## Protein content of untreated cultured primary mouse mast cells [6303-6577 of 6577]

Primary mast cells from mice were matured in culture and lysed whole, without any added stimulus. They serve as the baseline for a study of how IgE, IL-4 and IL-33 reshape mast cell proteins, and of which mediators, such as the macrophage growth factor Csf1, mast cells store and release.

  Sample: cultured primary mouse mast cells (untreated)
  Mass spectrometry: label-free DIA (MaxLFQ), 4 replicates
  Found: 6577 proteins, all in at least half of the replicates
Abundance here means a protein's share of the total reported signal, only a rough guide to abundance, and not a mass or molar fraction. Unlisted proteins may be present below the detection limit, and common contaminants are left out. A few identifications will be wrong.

| Rank | Gene | Protein name | Abundance (ppm) | Found in |
| --- | --- | --- | --- | --- |
| 6303 | Esco1 | N-acetyltransferase ESCO1 | 2.9 | 3/4 |
| 6304 | Actr8 | Actin-related protein 8 | 2.9 | 4/4 |
| 6305 | Polr3gl | DNA-directed RNA polymerase III subunit RPC7-like | 2.9 | 4/4 |
| 6306 | Taf13 | Transcription initiation factor TFIID subunit 13 | 2.8 | 3/4 |
| 6307 | Fcsk | L-fucose kinase | 2.8 | 4/4 |
| 6308 | Gorab | RAB6-interacting golgin | 2.8 | 4/4 |
| 6309 | Faah | Fatty-acid amide hydrolase 1 | 2.8 | 4/4 |
| 6310 | Focad | Focadhesin | 2.8 | 4/4 |
| 6311 | Ptgir | Prostacyclin receptor | 2.8 | 4/4 |
| 6312 | Rad17 | Cell cycle checkpoint protein RAD17 | 2.8 | 4/4 |
| 6313 | Meltf | Melanotransferrin | 2.8 | 4/4 |
| 6314 | Uhrf1bp1 | UHRF1 (ICBP90)-binding protein 1 | 2.8 | 3/4 |
| 6315 | Zscan26 | Zinc finger and SCAN domain-containing protein 26 | 2.8 | 4/4 |
| 6316 | Kmt2e | Inactive histone-lysine N-methyltransferase 2E | 2.8 | 4/4 |
| 6317 | Sfmbt1 | Scm-like with four MBT domains protein 1 | 2.8 | 4/4 |
| 6318 | Nfat5 | Nuclear factor of activated T-cells 5 | 2.8 | 4/4 |
| 6319 | St3gal1 | CMP-N-acetylneuraminate-beta-galactosamide-alpha-2,3-sialyltransferase 1 | 2.8 | 3/4 |
| 6320 | Slc23a2 | Solute carrier family 23 member 2 | 2.8 | 4/4 |
| 6321 | Pias1 | E3 SUMO-protein ligase PIAS1 | 2.8 | 4/4 |
| 6322 | Phkg2 | Phosphorylase b kinase gamma catalytic chain, liver/testis isoform | 2.8 | 4/4 |
| 6323 | Uck2 | Uridine-cytidine kinase 2 | 2.7 | 3/4 |
| 6324 | Casp1 | Caspase-1 | 2.7 | 4/4 |
| 6325 | Rnf187 | E3 ubiquitin-protein ligase RNF187 | 2.7 | 4/4 |
| 6326 | Prkci | Protein kinase C iota type | 2.7 | 4/4 |
| 6327 | Ankrd52 | Serine/threonine-protein phosphatase 6 regulatory ankyrin repeat subunit C | 2.7 | 4/4 |
| 6328 | Ankrd12 | Ankyrin repeat domain 12 | 2.7 | 4/4 |
| 6329 | Mthfsl | 5-formyltetrahydrofolate cyclo-ligase | 2.7 | 4/4 |
| 6330 | Tet2 | Methylcytosine dioxygenase TET2 | 2.7 | 4/4 |
| 6331 | Per1 | Period circadian protein homolog 1 | 2.7 | 4/4 |
| 6332 | Rxrb | Retinoic acid receptor RXR-beta | 2.7 | 4/4 |
| 6333 | Ube2s | Ubiquitin-conjugating enzyme E2 S | 2.7 | 4/4 |
| 6334 | Rnf19b | E3 ubiquitin-protein ligase RNF19B | 2.7 | 4/4 |
| 6335 | Mrgprb2 | Mas-related G-protein coupled receptor member B2 | 2.7 | 4/4 |
| 6336 | Tbc1d20 | TBC1 domain family member 20 | 2.7 | 4/4 |
| 6337 | C1galt1 | Glycoprotein-N-acetylgalactosamine 3-beta-galactosyltransferase 1 | 2.7 | 4/4 |
| 6338 | Dip2a | Disco-interacting protein 2 homolog A | 2.7 | 4/4 |
| 6339 | Fam219b | Protein FAM219B | 2.7 | 4/4 |
| 6340 | Tvp23b | Golgi apparatus membrane protein TVP23 homolog B | 2.7 | 3/4 |
| 6341 | Phykpl | 5-phosphohydroxy-L-lysine phospho-lyase | 2.7 | 3/4 |
| 6342 | Tango6 | Transport and Golgi organization protein 6 homolog | 2.7 | 4/4 |
| 6343 | Dcp1b | mRNA-decapping enzyme 1B | 2.6 | 4/4 |
| 6344 | Szt2 | KICSTOR complex protein SZT2 | 2.6 | 4/4 |
| 6345 | P3h1 | Prolyl 3-hydroxylase 1 | 2.6 | 4/4 |
| 6346 | Afg1l | AFG1-like ATPase | 2.6 | 4/4 |
| 6347 | Atp7a | Copper-transporting ATPase 1 | 2.6 | 4/4 |
| 6348 | Alg2 | Alpha-1,3/1,6-mannosyltransferase ALG2 | 2.6 | 4/4 |
| 6349 | Ddx49 | Probable ATP-dependent RNA helicase DDX49 | 2.6 | 4/4 |
| 6350 | Egr2 | E3 SUMO-protein ligase EGR2 | 2.6 | 3/4 |
| 6351 | Qtrt2 | Queuine tRNA-ribosyltransferase accessory subunit 2 | 2.6 | 4/4 |
| 6352 | Supt3 | SPT3, SAGA and STAGA complex component | 2.6 | 4/4 |
| 6353 | Mpg | DNA-3-methyladenine glycosylase | 2.6 | 4/4 |
| 6354 | Itga4 | Integrin alpha-4 | 2.6 | 3/4 |
| 6355 | Nol4l | Nucleolar protein 4-like | 2.5 | 4/4 |
| 6356 | Gramd1a | Protein Aster-A | 2.5 | 4/4 |
| 6357 | Rfesd | Rieske domain-containing protein | 2.5 | 2/4 |
| 6358 | Trim16 | Tripartite motif-containing protein 16 | 2.5 | 4/4 |
| 6359 | Slc2a8 | Solute carrier family 2, facilitated glucose transporter member 8 | 2.5 | 4/4 |
| 6360 | Zbtb4 | Zinc finger and BTB domain-containing protein 4 | 2.5 | 4/4 |
| 6361 | Wdr59 | GATOR2 complex protein WDR59 | 2.5 | 4/4 |
| 6362 | Zfp871 | Zinc finger protein 871 | 2.5 | 3/4 |
| 6363 | Eogt | EGF domain-specific O-linked N-acetylglucosamine transferase | 2.5 | 4/4 |
| 6364 | Cep63 | Centrosomal protein of 63 kDa | 2.5 | 4/4 |
| 6365 | Map3k1 | Mitogen-activated protein kinase kinase kinase 1 | 2.5 | 4/4 |
| 6366 | Ckap4 | Cytoskeleton-associated protein 4 | 2.5 | 4/4 |
| 6367 | Med6 | Mediator of RNA polymerase II transcription subunit 6 | 2.5 | 4/4 |
| 6368 | Ttc17 | Tetratricopeptide repeat protein 17 | 2.5 | 2/4 |
| 6369 | Snx16 | Sorting nexin-16 | 2.5 | 4/4 |
| 6370 | Gan | Gigaxonin | 2.5 | 4/4 |
| 6371 | Gatb | Glutamyl-tRNA(Gln) amidotransferase subunit B, mitochondrial | 2.5 | 3/4 |
| 6372 | Rffl | E3 ubiquitin-protein ligase rififylin | 2.5 | 4/4 |
| 6373 | Cyb5r4 | Cytochrome b5 reductase 4 | 2.5 | 4/4 |
| 6374 | Dgcr2 | Integral membrane protein DGCR2/IDD | 2.5 | 2/4 |
| 6375 | Map2k7 | Dual specificity mitogen-activated protein kinase kinase 7 | 2.4 | 4/4 |
| 6376 | Etv3 | ETS translocation variant 3 | 2.4 | 4/4 |
| 6377 | Cxxc5 | CXXC-type zinc finger protein 5 | 2.4 | 4/4 |
| 6378 | Traf6 | TNF receptor-associated factor 6 | 2.4 | 3/4 |
| 6379 | Tnks | Poly [ADP-ribose] polymerase tankyrase-1 | 2.4 | 3/4 |
| 6380 | Mrpl19 | Large ribosomal subunit protein bL19m | 2.4 | 4/4 |
| 6381 | Slfn9 | Schlafen family member 9 | 2.4 | 4/4 |
| 6382 | Yipf6 | Protein YIPF6 | 2.4 | 4/4 |
| 6383 | Dyrk1b | Dual specificity tyrosine-phosphorylation-regulated kinase 1B | 2.4 | 4/4 |
| 6384 | Kifc1 | Kinesin-like protein KIFC1 | 2.4 | 4/4 |
| 6385 | Slc30a5 | Proton-coupled zinc antiporter SLC30A5 | 2.4 | 3/4 |
| 6386 | Alg1 | Chitobiosyldiphosphodolichol beta-mannosyltransferase | 2.4 | 4/4 |
| 6387 | Wdr75 | WD repeat-containing protein 75 | 2.4 | 3/4 |
| 6388 | Ngfr | Tumor necrosis factor receptor superfamily member 16 | 2.4 | 4/4 |
| 6389 | Arhgap26 | Rho GTPase-activating protein 26 | 2.4 | 2/4 |
| 6390 | Zfand3 | AN1-type zinc finger protein 3 | 2.4 | 4/4 |
| 6391 | Znf410 | Zinc finger protein 410 | 2.3 | 2/4 |
| 6392 | Ppp1r13b | Apoptosis-stimulating of p53 protein 1 | 2.3 | 4/4 |
| 6393 | 0610010K14Rik | RIKEN cDNA 0610010K14 gene | 2.3 | 4/4 |
| 6394 | Taf5l | TAF5-like RNA polymerase II p300/CBP-associated factor-associated factor 65 kDa subunit 5L | 2.3 | 4/4 |
| 6395 | Med13 | Mediator of RNA polymerase II transcription subunit 13 | 2.3 | 4/4 |
| 6396 | Trim24 | Transcription intermediary factor 1-alpha | 2.3 | 4/4 |
| 6397 | Dhx40 | Probable ATP-dependent RNA helicase DHX40 | 2.3 | 4/4 |
| 6398 | Atp11a | Phospholipid-transporting ATPase IH | 2.3 | 4/4 |
| 6399 | Kmt5b | Histone-lysine N-methyltransferase KMT5B | 2.3 | 4/4 |
| 6400 | Gpatch4 | G patch domain-containing protein 4 | 2.3 | 3/4 |
| 6401 | Gpx7 | Glutathione peroxidase 7 | 2.3 | 4/4 |
| 6402 | Relb | Transcription factor RelB | 2.2 | 4/4 |
| 6403 | Sars2 | Serine--tRNA ligase, mitochondrial | 2.2 | 4/4 |
| 6404 | Ube3b | Ubiquitin-protein ligase E3B | 2.2 | 4/4 |
| 6405 | Vps8 | Vacuolar protein sorting-associated protein 8 homolog | 2.2 | 4/4 |
| 6406 | Tnfrsf10b | Tumor necrosis factor receptor superfamily member 10B | 2.2 | 4/4 |
| 6407 | Gtf2h4 | General transcription factor IIH subunit 4 | 2.2 | 4/4 |
| 6408 | Zer1 | Protein zer-1 homolog | 2.2 | 4/4 |
| 6409 | Stom | Stomatin | 2.2 | 4/4 |
| 6410 | Micall2 | MICAL-like protein 2 | 2.2 | 4/4 |
| 6411 | Chd7 | Chromodomain-helicase-DNA-binding protein 7 | 2.2 | 2/4 |
| 6412 | Dph1 | 2-(3-amino-3-carboxypropyl)histidine synthase subunit 1 | 2.2 | 4/4 |
| 6413 | Zfp825 | Zinc finger protein 825 | 2.1 | 4/4 |
| 6414 | Osmr | Oncostatin-M-specific receptor subunit beta | 2.1 | 4/4 |
| 6415 | Tbl1x | F-box-like/WD repeat-containing protein TBL1X | 2.1 | 3/4 |
| 6416 | Deptor | DEP domain-containing mTOR-interacting protein | 2.1 | 4/4 |
| 6417 | Mast2 | Microtubule-associated serine/threonine-protein kinase 2 | 2.1 | 4/4 |
| 6418 | Lratd2 | LRAT domain-containing 1 | 2.1 | 4/4 |
| 6419 | Smug1 | Single-strand selective monofunctional uracil DNA glycosylase | 2.1 | 3/4 |
| 6420 | Fos | Protein c-Fos | 2.1 | 3/4 |
| 6421 | Plekha3 | Pleckstrin homology domain-containing family A member 3 | 2.1 | 3/4 |
| 6422 | Rbl1 | Retinoblastoma-like protein 1 | 2.1 | 4/4 |
| 6423 | Cldnd1 | Claudin domain-containing protein 1 | 2.1 | 4/4 |
| 6424 | Afg2b | ATPase family gene 2 protein homolog B | 2.1 | 4/4 |
| 6425 | Prmt6 | Protein arginine N-methyltransferase 6 | 2.1 | 4/4 |
| 6426 | Slc2a9 | Solute carrier family 2, facilitated glucose transporter member 9 | 2 | 4/4 |
| 6427 | Phka1 | Phosphorylase b kinase regulatory subunit alpha, skeletal muscle isoform | 2 | 4/4 |
| 6428 | Reep3 | Receptor expression-enhancing protein 3 | 2 | 2/4 |
| 6429 | Cenpk | Centromere protein K | 2 | 4/4 |
| 6430 | Ext2 | Exostosin-2 | 2 | 3/4 |
| 6431 | E2f8 | Transcription factor E2F8 | 2 | 4/4 |
| 6432 | Orc4 | Origin recognition complex subunit 4 | 2 | 4/4 |
| 6433 | Cenpu | Centromere protein U | 2 | 4/4 |
| 6434 | Tbc1d8 | TBC1 domain family member 8 | 2 | 4/4 |
| 6435 | Akirin2 | Akirin-2 | 2 | 3/4 |
| 6436 | Cd86 | T-lymphocyte activation antigen CD86 | 2 | 4/4 |
| 6437 | Znf131 | Zinc finger protein 131 | 2 | 4/4 |
| 6438 | Med23 | Mediator of RNA polymerase II transcription subunit 23 | 2 | 4/4 |
| 6439 | Faap20 | Fanconi anemia core complex-associated protein 20 | 1.9 | 4/4 |
| 6440 | Usp32 | Ubiquitin carboxyl-terminal hydrolase 32 | 1.9 | 4/4 |
| 6441 | Mrpl10 | Large ribosomal subunit protein uL10m | 1.9 | 4/4 |
| 6442 | B3galt6 | Beta-1,3-galactosyltransferase 6 | 1.9 | 4/4 |
| 6443 | Pcid2 | PCI domain-containing protein 2 | 1.9 | 4/4 |
| 6444 | Acp5 | Tartrate-resistant acid phosphatase type 5 | 1.9 | 4/4 |
| 6445 | Spint1 | Kunitz-type protease inhibitor 1 | 1.9 | 3/4 |
| 6446 | Grpel2 | GrpE protein homolog 2, mitochondrial | 1.9 | 4/4 |
| 6447 | Lsm14b | Protein LSM14 homolog B | 1.9 | 4/4 |
| 6448 | Gnpat | Dihydroxyacetone phosphate acyltransferase | 1.8 | 4/4 |
| 6449 | Coil | Coilin | 1.8 | 4/4 |
| 6450 | Ucp2 | Dicarboxylate carrier UCP2 | 1.8 | 3/4 |
| 6451 | Npr2 | Atrial natriuretic peptide receptor 2 | 1.8 | 4/4 |
| 6452 | Ip6k1 | Inositol hexakisphosphate kinase 1 | 1.8 | 4/4 |
| 6453 | Ift20 | Intraflagellar transport protein 20 homolog | 1.8 | 3/4 |
| 6454 | Thada | tRNA (32-2'-O)-methyltransferase regulator THADA | 1.8 | 4/4 |
| 6455 | Cacul1 | CDK2-associated and cullin domain-containing protein 1 | 1.8 | 4/4 |
| 6456 | Alg3 | Dol-P-Man:Man(5)GlcNAc(2)-PP-Dol alpha-1,3-mannosyltransferase | 1.8 | 4/4 |
| 6457 | Hvcn1 | Voltage-gated hydrogen channel 1 | 1.8 | 2/4 |
| 6458 | Rgn | Regucalcin | 1.8 | 2/4 |
| 6459 | Rcbtb2 | RCC1 and BTB domain-containing protein 2 | 1.8 | 4/4 |
| 6460 | Clec16a | Protein CLEC16A | 1.7 | 4/4 |
| 6461 | Pde8a | High affinity cAMP-specific and IBMX-insensitive 3',5'-cyclic phosphodiesterase 8A | 1.7 | 3/4 |
| 6462 | Bckdk | Branched-chain alpha-ketoacid dehydrogenase kinase | 1.7 | 4/4 |
| 6463 | Piezo1 | Piezo-type mechanosensitive ion channel component 1 | 1.7 | 4/4 |
| 6464 | Fbxo5 | F-box only protein 5 | 1.7 | 3/4 |
| 6465 | Satb1 | DNA-binding protein SATB1 | 1.7 | 4/4 |
| 6466 | Asah2 | Neutral ceramidase | 1.7 | 2/4 |
| 6467 | Cdc42ep4 | Cdc42 effector protein 4 | 1.7 | 3/4 |
| 6468 | Fgfr1 | Fibroblast growth factor receptor 1 | 1.7 | 4/4 |
| 6469 | Spring1 | SREBP regulating gene protein | 1.7 | 3/4 |
| 6470 | Ap5m1 | AP-5 complex subunit mu-1 | 1.7 | 4/4 |
| 6471 | Entr1 | Endosome-associated-trafficking regulator 1 | 1.7 | 4/4 |
| 6472 | Ap4b1 | AP-4 complex subunit beta-1 | 1.7 | 4/4 |
| 6473 | Spryd4 | SPRY domain-containing protein 4 | 1.7 | 2/4 |
| 6474 | Foxo1 | Forkhead box protein O1 | 1.7 | 4/4 |
| 6475 | Tlk1 | Serine/threonine-protein kinase tousled-like 1 | 1.7 | 4/4 |
| 6476 | Rbm38 | RNA-binding protein 38 | 1.6 | 3/4 |
| 6477 | Plxna2 | Plexin-A2 | 1.6 | 4/4 |
| 6478 | 4933434E20Rik | RIKEN cDNA 4933434E20 gene | 1.6 | 4/4 |
| 6479 | Abhd17a | Alpha/beta hydrolase domain-containing protein 17A | 1.6 | 2/4 |
| 6480 | Jup | Junction plakoglobin | 1.6 | 3/4 |
| 6481 | Arhgef11 | Rho guanine nucleotide exchange factor (GEF) 11 | 1.6 | 4/4 |
| 6482 | Tmco6 | Transmembrane and coiled-coil domain-containing protein 6 | 1.6 | 4/4 |
| 6483 | Aebp2 | Zinc finger protein AEBP2 | 1.5 | 3/4 |
| 6484 | Inpp5e | Phosphatidylinositol polyphosphate 5-phosphatase type IV | 1.5 | 4/4 |
| 6485 | C2cd3 | C2 domain-containing protein 3 | 1.5 | 4/4 |
| 6486 | Adss1 | Adenylosuccinate synthetase isozyme 1 | 1.5 | 4/4 |
| 6487 | Pdp1 | [Pyruvate dehydrogenase [acetyl-transferring]]-phosphatase 1, mitochondrial | 1.5 | 3/4 |
| 6488 | Gkap1 | G kinase-anchoring protein 1 | 1.5 | 3/4 |
| 6489 | Pop7 | Ribonuclease P protein subunit p20 | 1.5 | 2/4 |
| 6490 | Whr1 | Winged helix repair factor 1 | 1.5 | 4/4 |
| 6491 | Gda | Guanine deaminase | 1.5 | 3/4 |
| 6492 | Glb1l | Beta-galactosidase-1-like protein | 1.5 | 4/4 |
| 6493 | Slc35a2 | UDP-galactose translocator | 1.5 | 2/4 |
| 6494 | Selenow | Selenoprotein W | 1.5 | 2/4 |
| 6495 | Ptpn3 | Tyrosine-protein phosphatase non-receptor type 3 | 1.5 | 4/4 |
| 6496 | F8a1 | 40-kDa huntingtin-associated protein | 1.4 | 4/4 |
| 6497 | Utp11 | Probable U3 small nucleolar RNA-associated protein 11 | 1.4 | 3/4 |
| 6498 | H2-T24 | Histocompatibility 2, T region locus 24 | 1.4 | 2/4 |
| 6499 | Zdhhc8 | Palmitoyltransferase ZDHHC8 | 1.4 | 2/4 |
| 6500 | Slc5a3 | Sodium/myo-inositol cotransporter | 1.4 | 4/4 |
| 6501 | S1pr2 | Sphingosine 1-phosphate receptor 2 | 1.4 | 2/4 |
| 6502 | Pithd1 | PITH domain-containing protein 1 | 1.3 | 3/4 |
| 6503 | Vps26c | Vacuolar protein sorting-associated protein 26C | 1.3 | 2/4 |
| 6504 | Dhx57 | Putative ATP-dependent RNA helicase DHX57 | 1.3 | 4/4 |
| 6505 | Kdm4a | Lysine-specific demethylase 4A | 1.3 | 3/4 |
| 6506 | Wdr41 | WD repeat-containing protein 41 | 1.3 | 3/4 |
| 6507 | Cabin1 | Calcineurin-binding protein 1 | 1.3 | 4/4 |
| 6508 | Yae1d1 | Yae1 domain-containing 1 | 1.3 | 4/4 |
| 6509 | Mllt6 | Myeloid/lymphoid or mixed-lineage leukemia | 1.3 | 4/4 |
| 6510 | Podxl | Podocalyxin | 1.3 | 3/4 |
| 6511 | Mrpl3 | Large ribosomal subunit protein uL3m | 1.3 | 4/4 |
| 6512 | Cyp4f14 | Leukotriene-B4 omega-hydroxylase 3 | 1.3 | 4/4 |
| 6513 | Heca | Hdc homolog, cell cycle regulator | 1.3 | 4/4 |
| 6514 | Ddx3y | ATP-dependent RNA helicase DDX3Y | 1.3 | 2/4 |
| 6515 | Gna15 | Guanine nucleotide-binding protein subunit alpha-15 | 1.3 | 4/4 |
| 6516 | Ifih1 | Interferon-induced helicase C domain-containing protein 1 | 1.2 | 3/4 |
| 6517 | Batf | Basic leucine zipper transcriptional factor ATF-like | 1.2 | 2/4 |
| 6518 | Ccnb1 | G2/mitotic-specific cyclin-B1 | 1.2 | 2/4 |
| 6519 | Lins1 | Protein Lines homolog 1 | 1.2 | 3/4 |
| 6520 | Rab11fip1 | Rab11 family-interacting protein 1 | 1.2 | 3/4 |
| 6521 | Vps54 | Vacuolar protein sorting-associated protein 54 | 1.2 | 4/4 |
| 6522 | Igf2 | Insulin-like growth factor 2 | 1.2 | 2/4 |
| 6523 | Sorl1 | Sortilin-related receptor | 1.2 | 3/4 |
| 6524 | Acsl1 | Long-chain-fatty-acid--CoA ligase 1 | 1.2 | 4/4 |
| 6525 | Hrh4 | Histamine H4 receptor | 1.2 | 2/4 |
| 6526 | Tmem135 | Transmembrane protein 135 | 1.2 | 4/4 |
| 6527 | Aldh1b1 | Aldehyde dehydrogenase X, mitochondrial | 1.2 | 4/4 |
| 6528 | Slc1a4 | Neutral amino acid transporter A | 1.1 | 3/4 |
| 6529 | Ubash3a | Ubiquitin-associated and SH3 domain-containing protein A | 1.1 | 2/4 |
| 6530 | Tp53i13 | Tumor protein p53-inducible protein 13 | 1.1 | 2/4 |
| 6531 | Tpmt | Thiopurine S-methyltransferase | 1.1 | 4/4 |
| 6532 | Abcg1 | ATP-binding cassette sub-family G member 1 | 1.1 | 3/4 |
| 6533 | Polk | DNA polymerase kappa | 1.1 | 2/4 |
| 6534 | 2410002F23Rik | RIKEN cDNA 2410002F23 gene | 1 | 4/4 |
| 6535 | Malsu1 | Mitochondrial assembly of ribosomal large subunit protein 1 | 1 | 3/4 |
| 6536 | Mfsd5 | Molybdate-anion transporter | 1 | 2/4 |
| 6537 | Llgl2 | LLGL scribble cell polarity complex component 2 | 0.99 | 3/4 |
| 6538 | Slc16a6 | Monocarboxylate transporter 7 | 0.99 | 3/4 |
| 6539 | Tnfsf14 | Tumor necrosis factor ligand superfamily member 14 | 0.97 | 2/4 |
| 6540 | Arhgap12 | Rho GTPase-activating protein 12 | 0.97 | 2/4 |
| 6541 | Cep68 | Centrosomal protein of 68 kDa | 0.97 | 4/4 |
| 6542 | Hace1 | E3 ubiquitin-protein ligase HACE1 | 0.97 | 4/4 |
| 6543 | Las2 | Lung adenoma susceptibility protein 2 | 0.95 | 3/4 |
| 6544 | Ubxn2a | UBX domain-containing protein 2A | 0.94 | 2/4 |
| 6545 | Zfp788 | Zinc finger protein 788 | 0.94 | 2/4 |
| 6546 | Rmdn2 | Regulator of microtubule dynamics protein 2 | 0.91 | 2/4 |
| 6547 | Rad54l2 | Helicase ARIP4 | 0.91 | 3/4 |
| 6548 | Tmem259 | Membralin | 0.89 | 2/4 |
| 6549 | Susd3 | Sushi domain-containing protein 3 | 0.87 | 2/4 |
| 6550 | Slc12a7 | Solute carrier family 12 member 7 | 0.86 | 2/4 |
| 6551 | Rundc1 | RUN domain-containing protein 1 | 0.86 | 4/4 |
| 6552 | Kptn | KICSTOR complex protein kaptin | 0.79 | 2/4 |
| 6553 | Pgr | Progesterone receptor | 0.79 | 2/4 |
| 6554 | Senp8 | Sentrin-specific protease 8 | 0.77 | 2/4 |
| 6555 | Mex3c | RNA-binding E3 ubiquitin-protein ligase MEX3C | 0.77 | 2/4 |
| 6556 | Chst15 | Carbohydrate sulfotransferase 15 | 0.74 | 2/4 |
| 6557 | Shfl | Shiftless antiviral inhibitor of ribosomal frameshifting protein homolog | 0.71 | 2/4 |
| 6558 | Ercc2 | General transcription and DNA repair factor IIH helicase subunit XPD | 0.67 | 4/4 |
| 6559 | Mrpl20 | Large ribosomal subunit protein bL20m | 0.64 | 2/4 |
| 6560 | Tnfrsf26 | Tumor necrosis factor receptor superfamily member 26 | 0.63 | 4/4 |
| 6561 | Lrrk1 | Leucine-rich repeat serine/threonine-protein kinase 1 | 0.63 | 4/4 |
| 6562 | Hmgcr | 3-hydroxy-3-methylglutaryl-coenzyme A reductase | 0.6 | 2/4 |
| 6563 | Eps8l1 | Epidermal growth factor receptor kinase substrate 8-like protein 1 | 0.59 | 2/4 |
| 6564 | Mpst | 3-mercaptopyruvate sulfurtransferase | 0.54 | 2/4 |
| 6565 | Slc26a2 | Sulfate transporter | 0.53 | 3/4 |
| 6566 | Ints2 | Integrator complex subunit 2 | 0.48 | 2/4 |
| 6567 | Fez1 | Fasciculation and elongation protein zeta-1 | 0.47 | 2/4 |
| 6568 | Gemin4 | Gem (Nuclear organelle) associated protein 4 | 0.44 | 3/4 |
| 6569 | Ldhb | L-lactate dehydrogenase B chain | 0.39 | 3/4 |
| 6570 | Abca1 | Phospholipid-transporting ATPase ABCA1 | 0.35 | 2/4 |
| 6571 | Abhd5 | 1-acylglycerol-3-phosphate O-acyltransferase ABHD5 | 0.34 | 2/4 |
| 6572 | Chst14 | Carbohydrate sulfotransferase 14 | 0.31 | 2/4 |
| 6573 | Dhps | Deoxyhypusine synthase | 0.28 | 2/4 |
| 6574 | App | Amyloid-beta precursor protein | 0.27 | 2/4 |
| 6575 | Pld4 | 5'-3' exonuclease PLD4 | 0.26 | 2/4 |
| 6576 | Cdkn2b | Cyclin-dependent kinase 4 inhibitor B | 0.19 | 2/4 |
| 6577 | Dap | Death-associated protein 1 | 0.1 | 2/4 |